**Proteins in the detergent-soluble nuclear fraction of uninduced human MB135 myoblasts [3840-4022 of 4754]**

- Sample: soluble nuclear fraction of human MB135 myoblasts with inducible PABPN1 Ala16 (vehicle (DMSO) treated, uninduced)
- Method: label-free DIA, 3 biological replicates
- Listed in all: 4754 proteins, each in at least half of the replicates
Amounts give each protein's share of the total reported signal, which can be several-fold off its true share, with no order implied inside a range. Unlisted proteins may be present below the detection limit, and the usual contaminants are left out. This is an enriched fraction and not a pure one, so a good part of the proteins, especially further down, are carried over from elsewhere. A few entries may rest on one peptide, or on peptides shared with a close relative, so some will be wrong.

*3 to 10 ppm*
- Actin-related protein 8 (ACTR8) — known location: nucleus and chromosome
- Acylphosphatase-1 (ACYP1)
- A-kinase anchor protein 9 (AKAP9) — known location: Golgi and cytoplasm
- Proline-rich AKT1 substrate 1 (AKT1S1) — known location: cytoplasm and cytosol
- Aldehyde dehydrogenase family 3 member B1 (ALDH3B1) — known location: cell membrane
- Alpha-1,3/1,6-mannosyltransferase ALG2 (ALG2) — known location: endoplasmic reticulum
- Dolichyl-phosphate beta-glucosyltransferase (ALG5) — known location: endoplasmic reticulum
- Ankyrin repeat domain-containing protein 13A (ANKRD13A) — known location: cell membrane and late endosome
- Anoctamin-10 (ANO10) — known location: cell membrane
- AP-1 complex subunit sigma-1A (AP1S1) — known location: Golgi and cytoplasmic vesicle membrane
- ADP-ribosylation factor GTPase-activating protein 3 (ARFGAP3) — known location: cytoplasm and Golgi
- Rho guanine nucleotide exchange factor 40 (ARHGEF40) — known location: cytoplasm
- E3 ubiquitin-protein ligase ARIH1 (ARIH1) — known location: cytoplasm and nucleus
- Beta-arrestin-2 (ARRB2) — known location: cytoplasm and nucleus
- Arf-GAP with SH3 domain, ANK repeat and PH domain-containing protein 1 (ASAP1) — known location: cytoplasm and membrane
- Arf-GAP with SH3 domain, ANK repeat and PH domain-containing protein 2 (ASAP2/ASAP1) — known location: cytoplasm and Golgi
- Histone-lysine N-methyltransferase ASH1L (ASH1L) — known location: nucleus and cell junction
- Potassium-transporting ATPase alpha chain 2 (ATP12A) — known location: apical cell membrane
- Ataxin-1 (ATXN1) — known location: cytoplasm and nucleus
- 2-oxoisovalerate dehydrogenase subunit alpha, mitochondrial (BCKDHA) — known location: mitochondrion
- B-cell lymphoma 3 protein (BCL3) — known location: nucleus and cytoplasm
- Uncharacterized protein C3orf38 (C3orf38)
- Calcium-binding protein 39 (CAB39) — known location: cytoplasm
- E3 SUMO-protein ligase CBX4 (CBX4) — known location: nucleus
- Coiled-coil domain-containing protein 8 (CCDC8) — known location: cytoplasm and cytoskeleton
- Coiled-coil domain-containing protein 97 (CCDC97) — known location: nucleus
- Cyclin-L1 (CCNL1) — known location: nucleus and nucleoplasm
- Centromere protein U (CENPU) — known location: cytoplasm and nucleus
- Centrosomal protein of 41 kDa (CEP41) — known location: cytoplasm and cytoskeleton
- Centrosomal protein 43 (CEP43) — known location: cytoplasm and cytoskeleton
- Inactive glycosyltransferase 25 family member 3 (CERCAM) — known location: endoplasmic reticulum
- Chromodomain-helicase-DNA-binding protein 7 (CHD7) — known location: nucleus and nucleolus
- Carbohydrate sulfotransferase 14 (CHST14) — known location: Golgi
- Anamorsin (CIAPIN1) — known location: cytoplasm and nucleus
- CDGSH iron-sulfur domain-containing protein 2 (CISD2) — known location: endoplasmic reticulum and mitochondrion
- CLIP-associating protein 2 (CLASP2/CLASP1) — known location: cytoplasm and cytoskeleton
- Cytochrome b5 (CYB5A) — known location: endoplasmic reticulum and microsome membrane
- Lanosterol 14-alpha demethylase (CYP51A1) — known location: endoplasmic reticulum and microsome membrane
- Lipoamide acyltransferase component of branched-chain alpha-keto acid dehydrogenase complex, mitochondrial (DBT) — known location: mitochondrion
- Deoxycytidylate deaminase (DCTD)
- Dihydrofolate reductase (DHFR) — known location: mitochondrion and cytoplasm
- DnaJ homolog subfamily B member 12 (DNAJB12) — known location: endoplasmic reticulum and nucleus
- Zinc finger protein DPF3 (DPF3) — known location: nucleus
- Early endosome antigen 1 (EEA1) — known location: cytoplasm and early endosome membrane
- Translation initiation factor eIF2B subunit gamma (EIF2B3) — known location: cytoplasm and cytosol
- Cytosolic endo-beta-N-acetylglucosaminidase (ENGASE) — known location: cytoplasm and cytosol
- Enhancer of polycomb homolog 1 (EPC1) — known location: nucleus and cytoplasm
- Splicing factor ESS-2 homolog (ESS2) — known location: nucleus
- FAS-associated factor 1 (FAF1) — known location: nucleus
- Tumor necrosis factor receptor superfamily member 6 (FAS) — known location: cell membrane and membrane raft
- Peptidyl-prolyl cis-trans isomerase FKBP11 (FKBP11) — known location: membrane
- FK506-binding protein 15 (FKBP15) — known location: cytoplasm and cell projection
- Formin-like protein 3 (FMNL3) — known location: cytoplasm and cell membrane
- Protein farnesyltransferase/geranylgeranyltransferase type-1 subunit alpha (FNTA)
- Polypeptide N-acetylgalactosaminyltransferase 5 (GALNT5) — known location: Golgi
- Guanylate-binding protein 2 (GBP2) — known location: cytoplasmic vesicle membrane and Golgi
- Gem-associated protein 4 (GEMIN4) — known location: cytoplasm and nucleus
- Glypican-6 (GPC6) — known location: cell membrane and secreted
- Gasdermin-E (GSDME) — known location: cell membrane and cytoplasm
- Probable helicase with zinc finger domain (HELZ) — known location: nucleus
- Homocysteine-responsive endoplasmic reticulum-resident ubiquitin-like domain member 1 protein (HERPUD1) — known location: endoplasmic reticulum
- Adenosine 5'-monophosphoramidase HINT2 (HINT2) — known location: mitochondrion
- Heat shock 70 kDa protein 13 (HSPA13) — known location: microsome and endoplasmic reticulum
- Inositol polyphosphate 5-phosphatase K (INPP5K) — known location: endoplasmic reticulum and cytoplasm
- Importin-8 (IPO8) — known location: cytoplasm and nucleus
- Insulin receptor substrate 1 (IRS1) — known location: cytoplasm and nucleus
- Inositol-trisphosphate 3-kinase A (ITPKA) — known location: cytoplasm and cytoskeleton
- Bifunctional arginine demethylase and lysyl-hydroxylase JMJD6 (JMJD6) — known location: nucleus and nucleoplasm
- Kynurenine--oxoglutarate transaminase 3 (KYAT3)
- Trans-3-hydroxy-L-proline dehydratase (L3HYPDH)
- Leptin receptor overlapping transcript-like 1 (LEPROTL1) — known location: membrane
- Lanosterol synthase (LSS) — known location: endoplasmic reticulum
- Epididymis-specific alpha-mannosidase (MAN2B2) — known location: secreted
- E3 ubiquitin-protein ligase MARCHF5 (MARCHF5) — known location: mitochondrion and endoplasmic reticulum
- MTOR-associated protein MEAK7 (MEAK7) — known location: membrane and cytoplasm
- Mediator of RNA polymerase II transcription subunit 6 (MED6) — known location: nucleus
- Myocyte-specific enhancer factor 2C (MEF2C/MEF2D) — known location: nucleus and cytoplasm
- Alpha-1,6-mannosyl-glycoprotein 2-beta-N-acetylglucosaminyltransferase (MGAT2) — known location: Golgi
- MMS19 nucleotide excision repair protein homolog (MMS19) — known location: nucleus and cytoplasm
- Large ribosomal subunit protein bL20m (MRPL20) — known location: mitochondrion
- Large ribosomal subunit protein uL3m (MRPL3) — known location: mitochondrion
- Large ribosomal subunit protein mL48 (MRPL48) — known location: mitochondrion
- Small ribosomal subunit protein uS17m (MRPS17) — known location: mitochondrion
- Small ribosomal subunit protein mS40 (MRPS18B) — known location: mitochondrion
- Small ribosomal subunit protein uS2m (MRPS2) — known location: mitochondrion
- Small ribosomal subunit protein bS6m (MRPS6) — known location: mitochondrion
- E3 ubiquitin-protein ligase MSL2 (MSL2) — known location: nucleus and chromosome
- NADH-ubiquinone oxidoreductase chain 2 (MT-ND2) — known location: mitochondrion
- Mitochondrial fission regulator 1-like (MTFR1L) — known location: mitochondrion
- 5-formyltetrahydrofolate cyclo-ligase (MTHFS) — known location: cytoplasm
- Unconventional myosin-XVIIIb (MYO18B) — known location: cytoplasm and nucleus
- Unconventional myosin-XIX (MYO19) — known location: mitochondrion and cytoplasm
- N-alpha-acetyltransferase 25, NatB auxiliary subunit (NAA25) — known location: cytoplasm
- N-alpha-acetyltransferase 30 (NAA30) — known location: cytoplasm and nucleus
- N-alpha-acetyltransferase 40 (NAA40) — known location: cytoplasm and nucleus
- E3 ubiquitin-protein ligase NEDD4 (NEDD4) — known location: cytoplasm and nucleus
- Nidogen-2 (NID2) — known location: secreted and extracellular space
- Neurolysin, mitochondrial (NLN) — known location: mitochondrion and cytoplasm
- Protein NPAT (NPAT) — known location: nucleus and cajal body
- 5'-nucleotidase domain-containing protein 3 (NT5DC3)
- U8 snoRNA-decapping enzyme (NUDT16) — known location: nucleus and nucleoplasm
- Inositol polyphosphate 5-phosphatase OCRL (OCRL) — known location: cytoplasmic vesicle and phagosome membrane
- Opioid growth factor receptor (OGFR) — known location: cytoplasm and nucleus
- Serine/threonine-protein kinase PAK 4 (PAK4) — known location: cytoplasm
- Poly(A) polymerase alpha (PAPOLA) — known location: cytoplasm and nucleus
- Pyruvate carboxylase, mitochondrial (PC) — known location: mitochondrion
- Pre-mRNA cleavage complex 2 protein Pcf11 (PCF11) — known location: nucleus
- Choline-phosphate cytidylyltransferase A (PCYT1A) — known location: cytoplasm and cytosol
- Peptide deformylase, mitochondrial (PDF) — known location: mitochondrion
- 3-phosphoinositide-dependent protein kinase 1 (PDPK1) — known location: cytoplasm and nucleus
- Glycerol-3-phosphate phosphatase (PGP)
- Phosphatidylinositol 4-phosphate 5-kinase type-1 alpha (PIP5K1A) — known location: cell membrane and cytoplasm
- Purine nucleoside phosphorylase (PNP) — known location: cytoplasm
- Patatin-like phospholipase domain-containing protein 6 (PNPLA6) — known location: endoplasmic reticulum
- DNA polymerase delta catalytic subunit (POLD1) — known location: nucleus
- DNA-directed RNA polymerase III subunit RPC4 (POLR3D) — known location: nucleus
- DNA-directed RNA polymerase III subunit RPC5 (POLR3E) — known location: nucleus
- Protein O-linked-mannose beta-1,4-N-acetylglucosaminyltransferase 2 (POMGNT2) — known location: endoplasmic reticulum
- Serine/threonine-protein phosphatase 4 regulatory subunit 3A (PPP4R3A) — known location: cytoplasm and cytoskeleton
- Serine/threonine-protein phosphatase 6 catalytic subunit (PPP6C) — known location: mitochondrion and cytoplasm
- 5'-AMP-activated protein kinase subunit gamma-1 (PRKAG1)
- Small ribosomal subunit protein mS39 (PTCD3) — known location: mitochondrion
- Prostaglandin E synthase 2 (PTGES2) — known location: Golgi and cytoplasm
- Tyrosine-protein phosphatase non-receptor type 14 (PTPN14) — known location: cytoplasm and cytoskeleton
- Receptor-type tyrosine-protein phosphatase S (PTPRS) — known location: cell membrane and cell projection
- Pseudouridylate synthase 1 homolog (PUS1) — known location: mitochondrion and nucleus
- PX domain-containing protein kinase-like protein (PXK) — known location: cytoplasm and cell membrane
- Ras-related protein Rab-2B (RAB2B) — known location: cell membrane and endoplasmic reticulum
- Retinoic acid-induced protein 1 (RAI1) — known location: cytoplasm and nucleus
- Ran-binding protein 10 (RANBP10) — known location: cytoplasm and cytosol
- Ras-related protein Rap-1A (RAP1A) — known location: cell membrane and cytoplasm
- Ras GTPase-activating protein nGAP (RASAL2)
- E3 ubiquitin-protein ligase RNF213 (RNF213) — known location: cytoplasm and cytosol
- Ribosomal RNA processing protein 36 homolog (RRP36) — known location: nucleus and nucleolus
- Protein S100-A8 (S100A8) — known location: secreted and cytoplasm
- Sterile alpha motif domain-containing protein 9 (SAMD9) — known location: cytoplasm
- Deoxynucleoside triphosphate triphosphohydrolase SAMHD1 (SAMHD1) — known location: nucleus and chromosome
- Protein sel-1 homolog 1 (SEL1L) — known location: endoplasmic reticulum
- SHC SH2 domain-binding protein 1 (SHCBP1) — known location: midbody and cytoplasm
- Mitochondrial ornithine transporter 1 (SLC25A15) — known location: mitochondrion
- Mitochondrial nicotinamide adenine dinucleotide transporter SLC25A51 (SLC25A51) — known location: mitochondrion
- Long-chain fatty acid transport protein 1 (SLC27A1) — known location: cell membrane and endomembrane system
- Acetyl-coenzyme A transporter 1 (SLC33A1) — known location: endoplasmic reticulum
- Solute carrier family 38 member 10 (SLC38A10) — known location: membrane
- Choline transporter-like protein 1 (SLC44A1) — known location: cell membrane and mitochondrion
- C-Jun-amino-terminal kinase-interacting protein 4 (SPAG9) — known location: cytoplasm and perinuclear region
- Protein SPT2 homolog (SPTY2D1) — known location: nucleus and nucleolus
- Serine racemase (SRR)
- Serine/threonine-protein kinase 17B (STK17B) — known location: nucleus and cell membrane
- Syntaxin-binding protein 1 (STXBP1) — known location: cytoplasm and cytosol
- Surfeit locus protein 1 (SURF1) — known location: mitochondrion
- Transcription initiation factor TFIID subunit 1 (TAF1) — known location: nucleus
- Deoxyribonuclease TATDN1 (TATDN1) — known location: nucleus
- TBC1 domain family member 13 (TBC1D13) — known location: membrane and cytoplasm
- Tubulin-specific chaperone C (TBCC) — known location: cytoplasm
- Transforming growth factor beta regulator 1 (TBRG1) — known location: nucleus
- Transcription factor 20 (TCF20) — known location: nucleus
- Testis-expressed protein 264 (TEX264) — known location: endoplasmic reticulum and cytoplasmic vesicle
- THUMP domain-containing protein 1 (THUMPD1)
- Tight junction-associated protein 1 (TJAP1) — known location: Golgi and cell junction
- Transmembrane protein 41A (TMEM41A) — known location: membrane
- Tonsoku-like protein (TONSL) — known location: nucleus and chromosome
- DNA topoisomerase 3-alpha (TOP3A) — known location: mitochondrion
- Trafficking protein particle complex subunit 1 (TRAPPC1) — known location: Golgi and endoplasmic reticulum
- tRNA 2'-phosphotransferase 1 (TRPT1)
- Translin-associated protein X (TSNAX) — known location: cytoplasm and perinuclear region
- Transcription termination factor 1 (TTF1) — known location: nucleus and nucleolus
- Ubiquitin-associated protein 2 (UBAP2) — known location: nucleus and chromosome
- Ubiquitin-conjugating enzyme E2 G2 (UBE2G2) — known location: endoplasmic reticulum and lipid droplet
- Ubiquilin-1 (UBQLN1) — known location: cytoplasm and nucleus
- E3 ubiquitin-protein ligase UBR4 (UBR4) — known location: cytoplasm and cytoskeleton
- Putative E3 ubiquitin-protein ligase UBR7 (UBR7)
- Uridine 5'-monophosphate synthase (UMPS)
- Regulator of nonsense transcripts 2 (UPF2) — known location: cytoplasm and perinuclear region
- Ubiquitin carboxyl-terminal hydrolase 12 (USP12/USP46) — known location: nucleus and cytoplasm
- Ubiquitin carboxyl-terminal hydrolase 16 (USP16) — known location: nucleus and cytoplasm
- Ubiquitin carboxyl-terminal hydrolase 8 (USP8) — known location: cytoplasm and nucleus
- Protein VAC14 homolog (VAC14) — known location: endosome membrane and microsome membrane
- Vacuolar protein-sorting-associated protein 36 (VPS36) — known location: cytoplasm and endosome
- Vacuolar protein sorting-associated protein 37C (VPS37C) — known location: late endosome membrane
- WAS protein family homolog 6 (WASH6P) — known location: early endosome membrane and recycling endosome membrane
- Zinc finger protein 593 (ZNF593) — known location: nucleus and nucleolus
- Zinc finger protein 800 (ZNF800) — known location: nucleus